**Usp19 (Ubiquitin carboxyl-terminal hydrolase 19) in Mus musculus**

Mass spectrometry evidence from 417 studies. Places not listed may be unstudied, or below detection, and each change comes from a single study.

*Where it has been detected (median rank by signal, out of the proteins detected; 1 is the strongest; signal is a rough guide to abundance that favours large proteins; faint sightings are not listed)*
- E0771 cells: rank 600 of 6000 (1 study)
- calvarial osteoblasts: rank 550 of 4800 (1 study)
- late 1-cell embryo: rank 630 of 5200 (2 studies, 480 to 780)
- MII oocytes: rank 710 of 5200 (3 studies, 450 to 740)
- activated CD4+ T cells: rank 680 of 4600 (2 studies, 540 to 820)
- B16-F10 cells: rank 1000 of 7400 (1 study)
- ML-1 cells: rank 1000 of 7000 (1 study)
- Hepa 1-6 cells: rank 1200 of 7800 (1 study)
- embryo head: rank 1300 of 7400 (1 study)
- astrocytes: rank 1200 of 6800 (2 studies, 1000 to 1400)
- induced regulatory T cells: rank 940 of 3800 (1 study)
- NSC-34 cells: rank 1200 of 6300 (1 study)
- spermatogonia: rank 1200 of 5900 (2 studies, 1100 to 1300)
- 1-cell embryo: rank 700 of 2000 (2 studies, 680 to 710)
- blood myeloid cells: rank 1200 of 6000 (1 study)
- B16 cells: rank 1200 of 5600 (1 study)
- N9 microglia: rank 1300 of 6300 (1 study)
- embryo: rank 1200 of 5400 (2 studies, 560 to 1900)
- metaphase II oocytes: rank 680 of 1600 (1 study)
- spermatocytes: rank 1400 of 7000 (1 study)
- retinal progenitor cells: rank 1200 of 4700 (1 study)
- late 2-cell embryo: rank 1300 of 5200 (2 studies, 1100 to 1500)
- full-grown oocytes: rank 1100 of 3800 (2 studies, 1100 to 1200)
- blood progenitor cells: rank 1700 of 8300 (1 study)
- somites: rank 1700 of 7500 (1 study)
- posterior presomitic mesoderm: rank 1700 of 7400 (1 study)
- pluripotent stem cells: rank 1700 of 7000 (1 study)
- anterior presomitic mesoderm: rank 1800 of 7500 (1 study)
- mini-oocytes: rank 1600 of 6000 (1 study)
- cortical astrocytes: rank 1700 of 6500 (1 study)
- spinal cord neural stem cells: rank 1500 of 5400 (1 study)
- cancer-associated fibroblasts: rank 1500 of 5500 (1 study)
- activated T cells: rank 990 of 2300 (1 study)
- liver sinusoidal endothelial cells: rank 1800 of 6500 (1 study)
- cortical neurons (Mus musculus with West Nile virus): rank 1500 of 4800 (1 study)
- blastocyst: rank 1500 of 4400 (3 studies, 1300 to 2700)
- Ba/F3 cells: rank 1600 of 4900 (3 studies, 1400 to 1600)
- MH22a cells: rank 1800 of 6300 (1 study)
- C2C12 cells: rank 2000 of 7200 (1 study)
- Th2 cells: rank 2000 of 7200 (2 studies, 1200 to 2700)
- activated B cells: rank 2000 of 7800 (2 studies, 2000 to 2100)
- skin fibroblasts: rank 1700 of 5400 (1 study)
- LM3 cells: rank 1800 of 5800 (1 study)
- nucleus accumbens: rank 1700 of 5400 (1 study)
- podocytes: rank 2000 of 7400 (1 study)
- B cells: rank 1800 of 6000 (3 studies, 980 to 2600)
- naive CD4+ T cells: rank 1600 of 4200 (2 studies, 1400 to 1700)
- muscle satellite cells: rank 1300 of 2700 (1 study)
- glomeruli: rank 2400 of 9700 (1 study)
- pericytes: rank 1800 of 5000 (1 study)
- cardiac outflow tract: rank 2000 of 6200 (1 study)
- oocytes: rank 1500 of 3600 (4 studies, 1000 to 1800)
- CGR8 cells: rank 1900 of 6000 (1 study)
- preCFU-E bone marrow progenitors: rank 1700 of 4400 (1 study)
- neocortex: rank 1800 of 5100 (1 study)
- cortical GFP-negative cells: rank 1800 of 4700 (1 study)
- MutuDC cells: rank 2100 of 6400 (1 study)
- hepatocytes: rank 2200 of 7100 (2 studies, 1400 to 3000)
- lung fibroblasts: rank 2200 of 7100 (1 study)
- neural stem cells: rank 2100 of 6500 (2 studies, 1700 to 2600)
- fetal liver HSPCs: rank 1600 of 3800 (1 study)
- preMegE bone marrow progenitors: rank 1800 of 4200 (1 study)
- colon epithelial cells: rank 2300 of 6800 (3 studies, 1800 to 3000)
- round spermatids: rank 2100 of 6100 (2 studies, 1300 to 3000)
- testis: rank 2100 of 5900 (7 studies, 320 to 2500)
- spleen B cells: rank 2100 of 5900 (2 studies, 2000 to 2200)
- AML cells: rank 2100 of 5600 (1 study)
- γδT17 cells: rank 2200 of 6100 (1 study)
- head: rank 2100 of 5800 (1 study)
- embryonic cerebral cortex: rank 2200 of 6200 (2 studies, 1400 to 3000)
- immortalized macrophages: rank 1700 of 3400 (2 studies, 1200 to 2100)
- IMG microglial cells: rank 2500 of 7700 (2 studies, 1900 to 3200)
- thalamus: rank 2700 of 8800 (1 study)
- reticulocytes: rank 1300 of 1900 (1 study)
- lung neutrophils: rank 1900 of 4200 (1 study)
- neuroblastoma tumor: rank 2600 of 8200 (2 studies, 2600 to 2700)
- heart left ventricle: rank 2100 of 5000 (3 studies, 1600 to 2500)
- CD8+ T cells: rank 2400 of 6800 (10 studies, middle half 2100 to 3400)
- naive CD8+ T cells: rank 2000 of 4700 (2 studies, 1800 to 2300)
- primary myoblasts: rank 2200 of 5000 (2 studies, 1900 to 2400)
- ovary: rank 2500 of 6900 (2 studies, 2300 to 2800)
- cytotoxic T cells: rank 2500 of 6600 (5 studies, 2400 to 2800)
- pancreas: rank 2600 of 7000 (3 studies, 1000 to 4200)
- pre-B cells: rank 1700 of 3100 (1 study)
- lymph node T cells: rank 2600 of 7000 (1 study)
- tenocytes: rank 2500 of 6200 (1 study)
- T-cell blasts: rank 2000 of 4100 (1 study)
- liver endothelial cells: rank 2000 of 4100 (1 study)
- cortical neurons: rank 2500 of 6200 (4 studies, 1800 to 3900)
- fibroblasts: rank 2500 of 6400 (2 studies, 2500 to 2600)
- diaphragm: rank 2500 of 6100 (1 study)
- kidney medullary cells: rank 2100 of 4200 (1 study)
- prefrontal cortex: rank 2500 of 6300 (2 studies, 2100 to 3000)
- quadriceps muscle: rank 2100 of 4200 (2 studies, 2000 to 2100)
- embryonic stem cells: rank 2300 of 5000 (23 studies, middle half 1800 to 2600)
- hepatoma cells: rank 3000 of 8600 (1 study)
- brain endothelial cells: rank 2600 of 6400 (2 studies, 2400 to 2800)
- bone marrow pro/pre-B cells: rank 2100 of 4200 (1 study)
- gastrocnemius muscle: rank 2100 of 4100 (3 studies, 2100 to 2700)
- adipose tissue: rank 2700 of 6500 (1 study)
- natural killer cells: rank 2200 of 4600 (1 study)
- colon epithelium (Mus musculus with Citrobacter rodentium): rank 2600 of 6300 (1 study)
- embryonic fibroblasts: rank 2700 of 6400 (19 studies, middle half 2100 to 3100)
- dorsal root ganglion: rank 3000 of 7900 (3 studies, 2600 to 4100)
- lung tumor: rank 2400 of 5000 (2 studies, 2200 to 2600)
- oocytes and preimplantation embryos: rank 1800 of 2600 (1 study)
- thymus: rank 3000 of 7800 (3 studies, 1500 to 3300)
- lineage-negative bone marrow cells: rank 2200 of 4000 (1 study)
- muscle: rank 2000 of 3500 (2 studies, 1900 to 2200)
- liver: rank 2600 of 5400 (52 studies, middle half 2100 to 3300)
- BMA3.1A7 cells: rank 2600 of 5500 (1 study)
- visceral adipose tissue: rank 3200 of 8700 (1 study)
- intestinal crypts: rank 2200 of 4100 (1 study)
- J774A.1 cells: rank 2700 of 5900 (1 study)
- preosteoclasts: rank 2600 of 5600 (1 study)
- hippocampal neurons: rank 3000 of 7300 (2 studies, 2200 to 3800)
- colon: rank 3200 of 8200 (4 studies, 1600 to 5700)
- CLU177 cells: rank 2300 of 4100 (1 study)
- gastruloids: rank 2500 of 5000 (1 study)
- forebrain: rank 3100 of 7600 (1 study)
- retina: rank 2800 of 6100 (5 studies, 1300 to 3400)
- MIN6 cells: rank 3200 of 8300 (1 study)
- NIH-3T3 cells: rank 2700 of 5700 (5 studies, 2100 to 3100)
- activated splenocytes: rank 2500 of 5000 (1 study)
- right ventricle: rank 2600 of 5100 (1 study)
- kidney glomerulus: rank 3400 of 8800 (1 study)
- bone marrow inflammatory monocytes: rank 3000 of 6700 (1 study)
- Hoxb8 progenitor cells: rank 2500 of 4800 (1 study)
- brown adipose tissue: rank 2500 of 4700 (4 studies, 1200 to 3100)
- alveolar macrophages: rank 2300 of 4000 (1 study)
- cortex: rank 3000 of 6700 (1 study)
- lung: rank 2900 of 6300 (11 studies, middle half 2600 to 3900)
- striatum: rank 3000 of 6500 (5 studies, 2400 to 3600)
- olfactory bulb: rank 2600 of 5200 (2 studies, 2300 to 3000)
- left atrium: rank 2700 of 5300 (2 studies)
- BV-2 cells: rank 2900 of 6200 (3 studies, 2100 to 3400)
- bone marrow monocytes: rank 2400 of 4100 (1 study)
- iKras PDAC cells: rank 2700 of 5100 (1 study)
- spleen: rank 3000 of 6600 (11 studies, middle half 2700 to 3800)
- bone marrow neutrophils: rank 2400 of 4200 (1 study)
- muscle stem cells: rank 2800 of 5900 (2 studies, 2600 to 3100)
- Pfa1 cells: rank 2400 of 4100 (1 study)
- subcutaneous adipose tissue: rank 3500 of 8700 (1 study)
- immortalized bone marrow-derived macrophages: rank 2700 of 5100 (3 studies, 1500 to 2700)
- distal colon: rank 2900 of 6000 (1 study)
- mast cells: rank 3000 of 6600 (1 study)
- proximal colon: rank 2900 of 5900 (1 study)
- NCU10K cells: rank 2300 of 3600 (1 study)
- pancreatic epithelial cells: rank 2800 of 5400 (1 study)
- right atrium: rank 2800 of 5500 (2 studies, 2800 to 2900)
- spinal cord stem cell cultures: rank 2700 of 4900 (1 study)
- spinal cord macrophages: rank 3500 of 8400 (1 study)
- kidney: rank 2800 of 5500 (16 studies, middle half 2400 to 3800)
- ileum: rank 3000 of 6100 (1 study)
- CD4+ T cells: rank 3200 of 7100 (7 studies, 2100 to 3700)
- glomerular endothelial cells: rank 2400 of 4000 (1 study)
- brain: rank 3200 of 6600 (21 studies, middle half 2600 to 4500)
- corpus callosum: rank 2800 of 5100 (2 studies, 2700 to 2900)
- KPK cells: rank 2400 of 3700 (1 study)
- AML12 cells: rank 3000 of 5800 (2 studies, 2600 to 3400)
- inhibitory forebrain neurons: rank 2400 of 3800 (1 study)
- cultured microglia: rank 3300 of 7000 (1 study)
- bone marrow-derived macrophages: rank 3100 of 6300 (6 studies, 1100 to 4000)
- small cell lung cancer cells: rank 3000 of 5700 (1 study)
- T cells: rank 3300 of 6800 (2 studies, 2800 to 3800)
- Th17 cells: rank 3100 of 6000 (1 study)
- Neuro-2a cells: rank 3400 of 7200 (2 studies, 3200 to 3600)
- cerebral cortex: rank 3300 of 6600 (5 studies, 2000 to 4200)
- aorta: rank 2800 of 4800 (1 study)
- hippocampus: rank 3200 of 6200 (12 studies, middle half 2900 to 3400)
- pancreatic islets: rank 3400 of 7200 (4 studies, 2500 to 4600)
- MEF cells: rank 2900 of 5100 (1 study)
- dentate gyrus: rank 2800 of 4700 (1 study)
- bone marrow: rank 3600 of 7600 (2 studies, 3600 to 3700)
- heart: rank 2800 of 4300 (10 studies, middle half 2000 to 2900)
- midbrain: rank 3000 of 5100 (1 study)
- kidney tubules: rank 3300 of 6100 (2 studies, 3200 to 3300)
- colon (Mus musculus with Citrobacter rodentium): rank 2900 of 4700 (1 study)
- gastric epithelial cells: rank 2800 of 4400 (1 study)
- RAW264.7 cells: rank 3100 of 5300 (3 studies, 2800 to 3500)
- hypothalamus: rank 3500 of 6700 (4 studies, 1500 to 4300)
- jejunum: rank 3700 of 7600 (2 studies, 3400 to 4000)
- left ventricle: rank 3000 of 4900 (3 studies, 2700 to 3600)
- liver-recruited macrophages: rank 2900 of 4600 (1 study)
- microglia: rank 3400 of 6100 (8 studies, middle half 3100 to 3700)
- neural retina: rank 3400 of 6200 (2 studies, 2500 to 4300)
- cecum: rank 2800 of 4200 (1 study)
- bEnd.3 cells: rank 3200 of 5300 (2 studies, 3000 to 3500)
- LLC cells: rank 3300 of 5500 (1 study)
- pelvis: rank 3500 of 6100 (1 study)
- splenic red pulp macrophages: rank 3600 of 6400 (1 study)
- intestinal epithelial cells: rank 3800 of 7300 (1 study)
- forearm bone: rank 3600 of 6400 (1 study)
- mIMCD-3 cells: rank 3000 of 4700 (1 study)
- skeletal muscle: rank 3200 of 5100 (4 studies, 1200 to 4500)
- marginal zone B cells: rank 3200 of 4900 (1 study)
- cortical cultures: rank 3000 of 4200 (1 study)
- splenic marginal zone B cells: rank 3200 of 4900 (1 study)
- forebrain excitatory neurons: rank 3100 of 4700 (1 study)
- lung adenocarcinoma cells: rank 3400 of 5500 (1 study)
- glomerulus: rank 3700 of 6300 (3 studies, 3300 to 3800)
- cerebellum: rank 3900 of 6700 (4 studies, 3000 to 4500)
- peritoneal macrophages: rank 4000 of 6800 (1 study)
- gonadal white adipocytes: rank 4200 of 7600 (1 study)
- primary neurons: rank 4700 of 9200 (1 study)
- femur: rank 3800 of 6200 (1 study)
- intestine: rank 3900 of 6200 (2 studies, 2400 to 5300)
- gonadal adipose tissue: rank 4000 of 6400 (1 study)
- hematopoietic progenitor cells: rank 4100 of 6600 (1 study)
- pancreatic cancer cells: rank 4400 of 7100 (1 study)
- stomach: rank 4600 of 7700 (3 studies, 4300 to 4900)
- paw skin: rank 4400 of 6900 (2 studies, 4200 to 4700)
- small intestine: rank 4200 of 6000 (2 studies, 3600 to 4700)
- subcutaneous white adipose tissue: rank 4200 of 6100 (3 studies, 4000 to 4400)
- large intestine: rank 4800 of 7300 (1 study)
- thoracic aorta: rank 5000 of 7900 (1 study)

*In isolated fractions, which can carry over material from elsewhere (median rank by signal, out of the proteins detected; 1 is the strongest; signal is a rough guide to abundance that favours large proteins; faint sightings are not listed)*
- embryonic stem cells, chromatin: rank 980 of 7900 (1 study)
- primary myoblasts, cytoplasm: rank 910 of 3800 (1 study)
- gastrocnemius muscle, soluble fraction: rank 1100 of 4300 (1 study)
- C2C12 cells, cytoplasm: rank 1700 of 6900 (1 study)

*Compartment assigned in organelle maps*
- cytoplasm (UniProt gives endoplasmic reticulum): liver

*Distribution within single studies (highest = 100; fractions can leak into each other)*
- metaphase II oocytes 100, 1-cell embryo 87, germinal vesicle oocytes 4, blastocyst 3
- thymus 100, spleen 34
- MII oocytes 100, late 1-cell embryo 94, late 2-cell embryo 40, blastocyst 35, down to morula 25
- fractions of 4T1 cells: motile vesicles 100, large extracellular vesicles 1, small extracellular vesicles 1, blebbisomes 1, down to 2800 g pellet 1

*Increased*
- LPS + IL-4 stimulation vs naive, in primary B cells from mouse lymph nodes, activated in culture: 2.5-fold (n=3)
- activated vs naive, in primary B cells from mouse lymph nodes: 2.4-fold (n=3)
- LPS and IL-4 (24 h) vs naive, in CD19+ B cells sorted from lymph nodes of adult C57BL/6 mice: 1.6-fold (n=3)
- CD3/CD28 activation for 48 h vs non-stimulated, empty vector, in primary CD4+ T cells from mice transduced with an empty vector: 1.5-fold (n=4)
- CD3/CD28 stimulation for 48 h vs not stimulated, Foxk1 knockout, in CD8+ T cells from wild-type mice: 1.6-fold (n=4)
- 48 h vs 0 h, in mouse embryonic stem cell-derived gastruloids: 1.7-fold (n=3)
- 72 h vs 0 h, in mouse embryonic stem cell-derived gastruloids: 1.6-fold (n=3)
- 6-AN/Cys@ZIF-8 (24 h) vs untreated, in mouse Hepa1-6 hepatoma cells: 1.6-fold (n=4)
- postnatal day 30 vs postnatal day 1, wild type, in whole lenses of postnatal day 30 C57BL/6J mice vs whole lenses of postnatal day 1 C57BL/6J mice: 1.7-fold (n=3)
- MII oocyte vs GV oocyte, in mouse oocytes and pre-implantation embryos, zona pellucida removed: 24-fold (n=2)
- valinomycin vs vehicle, in mouse NIH-3T3 fibroblasts: 2.4-fold (n=3)
- postnatal day 5 vs day 2, in oocytes isolated from mouse ovaries: 2.8-fold (n=6)
- 24 h 2D culture of primary hepatocytes vs whole liver, in primary hepatocytes isolated from liver of adult male C57BL/6NTac mice and 2D-cultured vs liver of adult male C57BL/6NTac mice: 2.1-fold (n=8)
- Psmb7 knockout vs ROSA control knockout, untreated, in RAW264.7-Dox-Cas9 mouse macrophage cells with Cas9 induced by doxycycline: 1.6-fold (n=3)
- early pachytene vs zygotene spermatocytes, in sorted male germ cells from mouse testis: 1.9-fold (n=3)

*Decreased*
- sorafenib vs DMSO, in C2C12 mouse myotubes: 2.1-fold (n=3)
- cycloheximide (9 h) vs untreated (9 h), in cultured early preimplantation embryos of mice: 2.1-fold (n=2)
- cycloheximide (12 h) vs untreated (12 h), in cultured early preimplantation embryos of mice: 2.6-fold (n=2)
- heterozygous Chchd10 mutant knock-in vs wild type, in heart tissue of mice: 1.3-fold (n=4)
- day 4 neutrophils vs day 0 progenitors, control cells, in neutrophils differentiated from mouse Hoxb8 cells for 4 days vs mouse Hoxb8 cell-derived progenitors, before differentiation: 2.5-fold (n=3)
- Pam3CSK4 priming then transfected lipid IVa vs untreated, in immortalized bone-marrow-derived macrophages from mice: 1.8-fold (n=3)
- LPS (24 h) vs untreated, in immortalized mouse macrophages (wild type): 1.8-fold (n=3)
- late 2-cell embryo vs late 1-cell embryo, in mouse oocytes and preimplantation embryos: 2.3-fold (n=3)
- 4F mini-oocytes (day 21) vs in vivo fully grown oocytes, in oocyte-like cells (mini-oocytes) induced in culture from mouse embryonic stem cells vs fully grown oocytes collected from ovaries of mice: 1.5-fold (n=3)
- 8F mini-oocytes (day 21) vs in vivo fully grown oocytes, in oocyte-like cells (mini-oocytes) induced in culture from mouse embryonic stem cells vs fully grown oocytes collected from ovaries of mice: 1.7-fold (n=3)

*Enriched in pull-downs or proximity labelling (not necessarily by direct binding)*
- HRP-coated E. coli phagosome labeling vs unlabeled E. coli control, in phagosome lumen proximity-labeling pull-downs from immortalized mouse bone marrow-derived macrophages: quantified only in HRP E. coli (n=3)
- Anxa1-Cre APEX2 pull-down vs Cre-negative control, Lrrk2 G2019S vehicle, in streptavidin pull-downs of APEX2-biotinylated proteins from the substantia nigra pars compacta of adult mice with Anxa1-Cre-targeted dopamine neurons: 5-fold (n=3)

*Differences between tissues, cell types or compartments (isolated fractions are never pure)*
- MoVes vs small EVs, in extracellular vesicles from mouse 4T1 breast cancer cells: 130-fold higher (n=3)
- MoVes vs large EVs, in extracellular vesicles from mouse 4T1 breast cancer cells: 75-fold higher (n=3)
- dorsal spinal cord vs dorsal root ganglia, in Mus musculus: 1.8-fold lower (n=6)
- lung vs liver, ZT7, in Mus musculus nuclear extract: 1.9-fold lower (n=3)
- TIS vs parental cell lysate, in Mus musculus T-cell blasts: quantified only in CD4 T cells (n=3)
- TIS vs parental cell lysate, in Mus musculus T-cell blasts: quantified only in CD8 T cells (n=3)
- thymus vs spleen, in Mus musculus: 2.5-fold higher (n=3)

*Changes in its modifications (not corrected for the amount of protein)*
- S237 phosphorylation (Q3UJD6): human ULK1 re-expression vs vector control, both starved in HBSS, in ULK1/ULK2 double knockout mouse embryonic fibroblasts: 11-fold higher (n=5)
- S516 phosphorylation (Q3UJD6): Ybx1 shRNA knockdown vs non-targeting shRNA, in mouse Ba/F3 pro-B cells expressing JAK2 V617F: 2.2-fold lower (n=4)